## Aldo_ket_red domain-containing protein (PLEOSDRAFT_158506) in Pleurotus ostreatus [A0A067NKQ9]

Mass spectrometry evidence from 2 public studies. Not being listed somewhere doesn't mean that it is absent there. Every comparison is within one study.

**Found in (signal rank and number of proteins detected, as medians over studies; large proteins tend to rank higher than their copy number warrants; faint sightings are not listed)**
• cultured cells  #690 of 3500 (2 studies, 210 to 1200)

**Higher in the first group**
• xylose only vs glucose only as carbon source — Pleurotus ostreatus mycelium grown in submerged culture — 2.8× (n=2)
• 30% glucose/70% xylose vs glucose only as carbon source — Pleurotus ostreatus mycelium grown in submerged culture — 1.6× (n=2)